## Homo sapiens POGLUT3, Protein O-glucosyltransferase 3 (entries 1 to 234 of 702)

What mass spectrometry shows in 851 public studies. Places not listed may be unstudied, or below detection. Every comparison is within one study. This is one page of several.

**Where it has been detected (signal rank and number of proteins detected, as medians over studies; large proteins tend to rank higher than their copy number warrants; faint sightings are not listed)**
* carotid artery  rank 250 of 2200 (1 study)
* placenta  rank 240 of 1600 (3 studies, 200 to 680)
* chorionic villi  rank 220 of 1100 (2 studies, 160 to 280)
* cervical squamous cell carcinoma cells  rank 590 of 6300 (1 study)
* articular chondrocytes  rank 640 of 7200 (1 study)
* HLE-B3 cells  rank 530 of 4600 (1 study)
* mesangial cells  rank 680 of 6800 (1 study)
* RD cells (Homo sapiens with Enterovirus A71)  rank 430 of 2600 (1 study)
* RH36 cells  rank 560 of 4300 (1 study)
* HSMM-C3 cells  rank 560 of 4100 (1 study)
* mitral valve  rank 490 of 3000 (1 study)
* cartilage chondrocytes  rank 520 of 3100 (1 study)
* bone marrow stromal stem cells  rank 570 of 3700 (1 study)
* cancer-associated fibroblasts  rank 800 of 6700 (2 studies, 250 to 1400)
* MRC-5 cells (Homo sapiens with Simian adenovirus Y25 with Severe acute respiratory syndrome coronavirus 2)  rank 770 of 5900 (1 study)
* HEK293T cells (Homo sapiens with Severe acute respiratory syndrome coronavirus 2)  rank 730 of 5200 (1 study)
* synovial fibroblasts  rank 800 of 6000 (1 study)
* fibroblasts (Homo sapiens with Human betaherpesvirus 5)  rank 860 of 6900 (1 study)
* prostate cancer organoids  rank 890 of 7100 (1 study)
* fibroblasts (Homo sapiens with Murine respirovirus)  rank 940 of 7300 (1 study)
* PEO1 cells  rank 880 of 6300 (1 study)
* BT-20 cells  rank 940 of 6000 (2 studies, 910 to 960)
* synovial membrane  rank 1000 of 7000 (1 study)
* PNT1A cells  rank 890 of 5300 (1 study)
* Hep3B2.1-7 cells  rank 1100 of 6600 (1 study)
* DKFZ-BT66 cells  rank 1000 of 5700 (1 study)
* WM239A cells  rank 1100 of 7200 (1 study)
* fibroblasts  rank 1000 of 5700 (6 studies, 920 to 1400)
* NCI-H1568 cells  rank 1200 of 7200 (1 study)
* bladder cancer cell lines  rank 970 of 4900 (1 study)
* HFFF2 cells  rank 1200 of 6700 (1 study)
* MKL-1 cells (Homo sapiens with Merkel cell polyomavirus)  rank 900 of 3900 (1 study)
* SaOS-2 cells  rank 1200 of 7000 (1 study)
* RD cells  rank 1300 of 7700 (2 studies, 950 to 1600)
* MRC-5 cells  rank 1000 of 4700 (2 studies, 810 to 1200)
* HFFF-TERT fibroblasts  rank 1200 of 6900 (2 studies, 720 to 1700)
* esophagus  rank 870 of 3400 (3 studies, 720 to 4000)
* HFFF-TERT fibroblasts (Homo sapiens with Vaccinia virus)  rank 1200 of 6900 (2 studies, 830 to 1700)
* OV231 cells  rank 1300 of 7200 (1 study)
* Ewing sarcoma xenograft tumors (Homo sapiens with Mus musculus)  rank 1100 of 5600 (1 study)
* SK-N-SH cells  rank 880 of 3300 (1 study)
* iPSC-derived endothelial cells  rank 1300 of 6700 (1 study)
* Tig120 fibroblasts  rank 900 of 3500 (1 study)
* H226 cells  rank 880 of 3100 (1 study)
* dermal fibroblasts  rank 1200 of 5700 (9 studies, middle half 900 to 1400)
* 1BR3-hTERT cells  rank 1400 of 7400 (1 study)
* midbrain organoids  rank 1300 of 6300 (1 study)
* Merkel cell carcinoma xenograft tumor (Homo sapiens with Mus musculus)  rank 1700 of 11000 (1 study)
* UM-UC-3 cells  rank 1000 of 4100 (2 studies)
* thoracic aorta  rank 1300 of 6800 (1 study)
* SNU-423 cells  rank 1300 of 6600 (1 study)
* choroid plexus organoids  rank 1300 of 6300 (1 study)
* HMC3 cells  rank 1500 of 8100 (2 studies, 1200 to 1700)
* HFFF-TERT fibroblasts (Homo sapiens with human cytomegalovirus)  rank 1300 of 5800 (1 study)
* HBLAK cells  rank 810 of 2400 (1 study)
* placenta barrier model  rank 1400 of 7000 (1 study)
* MDA-MB-435 cells  rank 760 of 2000 (1 study)
* infrarenal aorta  rank 810 of 2300 (1 study)
* QBI-293 cells  rank 1400 of 7000 (1 study)
* BJ fibroblasts  rank 860 of 2500 (1 study)
* HFFF-TERT fibroblasts (Homo sapiens with Human betaherpesvirus 5)  rank 1400 of 7000 (2 studies, 930 to 2000)
* SGBS preadipocytes  rank 880 of 2600 (1 study)
* IMR-90 cells  rank 1500 of 7500 (1 study)
* ovary  rank 1000 of 3600 (2 studies, 910 to 1200)
* bone marrow mesenchymal stromal cells  rank 1200 of 4800 (2 studies, 1200 to 1300)
* MO3.13 cells  rank 750 of 1800 (4 studies, 100 to 1200)
* fibroblasts (Homo sapiens with human cytomegalovirus)  rank 1400 of 6600 (1 study)
* BT40 cells  rank 1200 of 4600 (1 study)
* HFF-1 cells (Homo sapiens with Human betaherpesvirus 5)  rank 1200 of 5100 (1 study)
* SK-N-SH cells (Homo sapiens with West Nile virus)  rank 1000 of 3200 (1 study)
* dental pulp stem cells  rank 1200 of 4400 (1 study)
* SK-N-SH cells (Homo sapiens with Japanese encephalitis virus)  rank 1000 of 3200 (1 study)
* temporal artery  rank 1200 of 4200 (1 study)
* astrocytes (Homo sapiens with Human immunodeficiency virus 1 with Severe acute respiratory syndrome coronavirus 2)  rank 1400 of 5600 (1 study)
* olfactory neuroepithelial cells  rank 1000 of 2900 (1 study)
* lentoid bodies  rank 1700 of 8700 (1 study)
* lung microvascular endothelial cells  rank 1300 of 4600 (1 study)
* OVCAR-8 cells  rank 1400 of 6000 (3 studies, 480 to 2400)
* HFF-1 cells (Homo sapiens with Monkeypox virus)  rank 1000 of 3000 (1 study)
* endothelial cells  rank 1200 of 4300 (1 study)
* Ewing sarcoma cells  rank 1600 of 7300 (1 study)
* cancer cell lines  rank 1600 of 6900 (2 studies, 510 to 2600)
* SU.86.86 cells  rank 1700 of 7900 (1 study)
* triple-negative breast cancer cells  rank 910 of 2300 (1 study)
* DKFZ-BT40 cells  rank 1400 of 5600 (1 study)
* valve interstitial cells  rank 1700 of 7600 (1 study)
* pancreatic tumor  rank 1700 of 7600 (3 studies, 1600 to 2000)
* pancreatic stellate cells  rank 1300 of 4200 (1 study)
* brown adipocytes  rank 1100 of 3100 (1 study)
* dermal lymphatic endothelial cells  rank 1300 of 4600 (1 study)
* Ishikawa cells  rank 1400 of 5400 (2 studies, 1100 to 1800)
* osteoblasts  rank 1600 of 7100 (1 study)
* EA.hy926 cells  rank 1700 of 7900 (2 studies, 1700 to 1800)
* NCI-H660 cells  rank 1900 of 9500 (1 study)
* A2780 cells  rank 1600 of 6100 (4 studies, 670 to 2600)
* iPSC-derived podocytes  rank 1200 of 3400 (1 study)
* nasal mucosa  rank 1300 of 4000 (1 study)
* pleura  rank 1500 of 5500 (1 study)
* NCH82 cells  rank 1000 of 2600 (1 study)
* mesenchymal stem cells  rank 1600 of 6300 (3 studies, 1500 to 1600)
* cultured adipocytes  rank 1600 of 6000 (1 study)
* NCI-H1650 cells  rank 1200 of 3300 (1 study)
* embryoid bodies  rank 1700 of 7200 (1 study)
* umbilical vein endothelial cells  rank 1500 of 5600 (4 studies, 1300 to 3000)
* A1847 cells  rank 1400 of 4400 (1 study)
* T-ALL cells  rank 1800 of 7500 (1 study)
* pancreatic duct-like organoids  rank 1300 of 4200 (1 study)
* T24 cells  rank 1600 of 5700 (3 studies, 990 to 3000)
* astrocytes (Homo sapiens with Severe acute respiratory syndrome coronavirus 2)  rank 1600 of 5600 (1 study)
* H4 cells  rank 1500 of 5100 (1 study)
* dermis  rank 1100 of 2500 (2 studies, 550 to 1600)
* MDA-MB-231-LM2 cells  rank 1600 of 5600 (1 study)
* Hs 578T cells  rank 1600 of 5600 (2 studies, 1500 to 1700)
* cytotrophoblast progenitor cells  rank 1200 of 2900 (1 study)
* GAMG cells  rank 1800 of 7000 (2 studies, 1600 to 2000)
* blastocyst  rank 1700 of 5800 (1 study)
* gingival fibroblasts (Homo sapiens with Human alphaherpesvirus 1)  rank 1600 of 5200 (1 study)
* PC-3 cells  rank 1700 of 5800 (10 studies, middle half 1400 to 2200)
* EBC-1 cells  rank 1600 of 5000 (2 studies, 1500 to 1600)
* glioblastoma primary cells  rank 1200 of 3200 (1 study)
* OV81.2 cells  rank 1900 of 7200 (1 study)
* adipocytes  rank 1400 of 3700 (2 studies, 1300 to 1400)
* aortic valve  rank 1400 of 3800 (1 study)
* Panc 10.05 cells  rank 1600 of 5500 (1 study)
* foreskin fibroblasts  rank 1200 of 3000 (3 studies, 660 to 1400)
* meninges  rank 1300 of 3100 (1 study)
* A673 cells  rank 1700 of 5900 (2 studies, 1100 to 2400)
* Caco-2 cells (Homo sapiens with Severe acute respiratory syndrome coronavirus 2)  rank 1600 of 5100 (4 studies, 1300 to 1900)
* Hs68 cells  rank 780 of 1200 (1 study)
* BeWo b30 cells  rank 1500 of 4000 (1 study)
* RCC4 cells  rank 1800 of 6300 (1 study)
* HFFF2 cells (Homo sapiens with Human betaherpesvirus 5)  rank 1900 of 6800 (1 study)
* cholangiocytes  rank 2000 of 7500 (1 study)
* astrocytes  rank 1500 of 4000 (2 studies, 1400 to 1500)
* Panc-1 cells  rank 1900 of 6600 (5 studies, 860 to 2600)
* bone marrow mesenchymal stem cells  rank 1700 of 5500 (2 studies, 1100 to 2400)
* hepatic stellate cells  rank 1900 of 6400 (1 study)
* myotubes  rank 1600 of 4800 (1 study)
* Huh-7 Lunet cells  rank 1200 of 2700 (1 study)
* skull  rank 1500 of 4200 (2 studies, 840 to 2200)
* BJ-5ta cells  rank 1900 of 6400 (1 study)
* tonsil  rank 1100 of 2200 (1 study)
* germinal vesicle oocytes  rank 1800 of 6000 (1 study)
* COR-L24 cells  rank 2200 of 8500 (1 study)
* hepatic progenitor cells  rank 1400 of 3400 (1 study)
* NCI-H838 cells  rank 1300 of 3100 (1 study)
* metastatic pancreatic ductal adenocarcinoma tumor  rank 2000 of 7000 (1 study)
* stem cell-derived cardiomyocyte aggregates  rank 1500 of 4000 (1 study)
* visceral adipose tissue  rank 960 of 1600 (1 study)
* ABC-1 cells  rank 1400 of 3300 (1 study)
* Huh7 cells (Homo sapiens with MERS coronavirus)  rank 2000 of 6900 (1 study)
* NCI-H292 cells  rank 1100 of 2000 (1 study)
* C-28/I2 cells  rank 1500 of 3800 (1 study)
* skeletal muscle  rank 1500 of 3500 (2 studies, 1200 to 1700)
* ML-2 cells  rank 1900 of 5800 (1 study)
* T47D cells  rank 1700 of 4800 (7 studies, 980 to 2400)
* glioblastoma cells  rank 1800 of 5400 (4 studies, 870 to 3300)
* skin fibroblasts  rank 1600 of 4100 (9 studies, middle half 1400 to 1800)
* internal thoracic artery endothelial cells  rank 1400 of 3000 (1 study)
* Caco-2 cells  rank 1800 of 5200 (5 studies, 1000 to 2600)
* H292 cells  rank 1000 of 1700 (1 study)
* H441 cells  rank 2200 of 7600 (3 studies, 1500 to 3600)
* skin tumor  rank 2000 of 6500 (1 study)
* DLD-1 cells  rank 2100 of 6600 (5 studies, 1600 to 3300)
* lung  rank 1800 of 4700 (7 studies, 1400 to 3200)
* fibroblastic foci  rank 1300 of 2700 (1 study)
* hESC-derived organoids  rank 2200 of 7200 (1 study)
* HFF-1 cells  rank 1800 of 4700 (4 studies, 980 to 2100)
* Capan-2 cells  rank 1300 of 2400 (3 studies, 1200 to 2000)
* iPSC-derived cardioids  rank 1700 of 4600 (1 study)
* Kasumi-1 cells  rank 1700 of 4500 (3 studies, 1200 to 3200)
* ARPE-19 cells  rank 2100 of 6600 (2 studies, 1500 to 2700)
* prostate  rank 1800 of 4700 (2 studies, 870 to 2700)
* SH-SY5Y cells  rank 2300 of 7500 (12 studies, middle half 1900 to 2900)
* kidney  rank 2100 of 6400 (1 study)
* MDA-MB-231 cells  rank 1800 of 4600 (32 studies, middle half 1400 to 2200)
* skull bone marrow  rank 1700 of 4300 (1 study)
* 3D bone model  rank 1500 of 3300 (1 study)
* Expi293F cells  rank 1500 of 3400 (1 study)
* HFF cells infected with parasites (Toxoplasma gondii with Homo sapiens)  rank 1700 of 4000 (1 study)
* Calu-3 cells  rank 2300 of 7400 (2 studies, 2100 to 2600)
* anterior lens capsule  rank 2000 of 5500 (1 study)
* bone marrow mesenchymal progenitor cells  rank 1600 of 3500 (1 study)
* Patu-T cells  rank 1400 of 2800 (1 study)
* HAP1 cells  rank 2300 of 7100 (11 studies, middle half 2100 to 2400)
* mural thrombus  rank 1100 of 1700 (1 study)
* D283 Med cells  rank 2600 of 9600 (1 study)
* tumor pericytes  rank 2000 of 5600 (1 study)
* HUVEC  rank 2200 of 6500 (5 studies, 1200 to 3300)
* SK-N-SH cells (Homo sapiens with Severe acute respiratory syndrome coronavirus 2)  rank 1800 of 4600 (1 study)
* cardiac fibroblasts  rank 1500 of 3200 (2 studies, 1500 to 1600)
* mammary epithelial and breast cancer cell lines  rank 1800 of 4300 (1 study)
* THP-1 macrophages (Homo sapiens with Vaccinia virus)  rank 2300 of 7200 (1 study)
* right atrium  rank 2000 of 5200 (2 studies, 1900 to 2000)
* Calu-3 cells (Homo sapiens with Severe acute respiratory syndrome coronavirus 2)  rank 2300 of 7400 (4 studies, 1900 to 3800)
* urinary bladder  rank 1800 of 4600 (1 study)
* carotid atherosclerotic plaque  rank 1500 of 3000 (2 studies, 820 to 2200)
* skeletal muscle myotubes  rank 1600 of 3300 (1 study)
* NB1 cells  rank 2500 of 8300 (2 studies, 1700 to 3400)
* NCI-H2030 cells  rank 2100 of 5600 (2 studies, 1600 to 2600)
* HPNE cells  rank 2000 of 4900 (1 study)
* colon  rank 1900 of 4600 (4 studies, 1500 to 2600)
* granulosa cells  rank 1900 of 4600 (1 study)
* brainstem organoids  rank 1500 of 3000 (1 study)
* CHLA-266 cells  rank 1500 of 2700 (1 study)
* nasal epithelium ALI culture  rank 1800 of 4300 (1 study)
* adipose-derived stem cells  rank 1600 of 3100 (1 study)
* 2-cell embryo  rank 2200 of 6100 (1 study)
* glomerulus  rank 1500 of 2900 (2 studies, 1200 to 1800)
* acute myeloid leukemia cells  rank 1900 of 4300 (1 study)
* HEK293 cells  rank 2300 of 6400 (39 studies, middle half 1700 to 2700)
* nasal epithelium ALI culture (Homo sapiens with Severe acute respiratory syndrome coronavirus 2)  rank 1900 of 4300 (1 study)
* amnion  rank 1300 of 2100 (1 study)
* Flp-In 293 cells  rank 2500 of 7700 (1 study)
* HepG2 cells  rank 2400 of 6700 (17 studies, middle half 2100 to 2800)
* anus  rank 1500 of 2600 (1 study)
* occipital artery  rank 1900 of 4200 (1 study)
* GP2d cells  rank 2300 of 6200 (1 study)
* liver sinusoidal endothelial cells  rank 2400 of 6800 (1 study)
* RPE1 cells  rank 2000 of 4600 (3 studies, 1800 to 2300)
* WI-38 cells  rank 1500 of 2500 (1 study)
* SW1990 cells  rank 2500 of 7000 (1 study)
* left ventricle myocardium  rank 1600 of 2800 (1 study)
* luminal progenitor cells  rank 2200 of 5800 (1 study)
* BLM cells  rank 2600 of 7700 (1 study)
* brain microvascular endothelial cells  rank 2200 of 5300 (3 studies, 1900 to 2200)
* KBM-7 cells  rank 2600 of 7500 (1 study)
* pelvis bone marrow  rank 2200 of 5500 (1 study)
* HEK293 Flp-In cells  rank 2700 of 8400 (1 study)
* Huh7 xenograft tumor (Homo sapiens with Mus musculus)  rank 2000 of 4400 (1 study)
* OCI cells  rank 1600 of 2900 (1 study)
* mobilized peripheral blood CD34+ cells  rank 2700 of 8300 (1 study)
* HCA2 fibroblasts  rank 1300 of 2000 (1 study)
* aortic smooth muscle cells  rank 2200 of 5300 (1 study)